**Adgf-A (Adenosine deaminase), Drosophila melanogaster [Q9VVK5]**

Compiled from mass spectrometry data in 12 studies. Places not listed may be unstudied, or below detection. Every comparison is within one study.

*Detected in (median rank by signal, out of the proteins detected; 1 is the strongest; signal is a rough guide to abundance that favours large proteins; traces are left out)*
midgut; rank 580 of 1400 (3 studies, 240 to 870)
larva; rank 1500 of 5100 (2 studies, 1300 to 1700)
S2R+ cells; rank 1700 of 4200 (1 study)
flight muscle; rank 1300 of 2200 (1 study)
testis; rank 2200 of 5700 (1 study)
prepupa; rank 2500 of 6900 (1 study)
whole body; rank 2200 of 4900 (2 studies, 2100 to 2200)
head; rank 3200 of 5800 (2 studies, 2700 to 3700)

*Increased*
fat body of third instar Drosophila melanogaster larvae | POLγ exonuclease-deficient mtDNA mutator vs tamas wild-type control | 2× (n=4)

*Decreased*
dissected guts of adult male Drosophila melanogaster | P. entomophila infection (6 h) vs uninfected | 1.6× (n=5)
dissected guts of adult male Drosophila melanogaster | P. entomophila infection (16 h) vs uninfected | 2.1× (n=5)
dissected guts of adult female Drosophila melanogaster | P. entomophila infection (16 h) vs uninfected | 2.1× (n=5)